## ERVK-5 (Endogenous retrovirus group K member 5 Gag polyprotein), Homo sapiens

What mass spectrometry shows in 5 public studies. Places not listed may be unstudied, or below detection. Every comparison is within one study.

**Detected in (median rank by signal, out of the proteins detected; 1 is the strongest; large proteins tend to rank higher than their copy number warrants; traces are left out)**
hESC-derived organoids; #3000 of 7200 (1 study)
2102Ep cells; #2200 of 3200 (1 study)
AGS cells; #3600 of 5200 (2 studies, 3500 to 3600)
trophectoderm-like cells; #4800 of 8600 (1 study)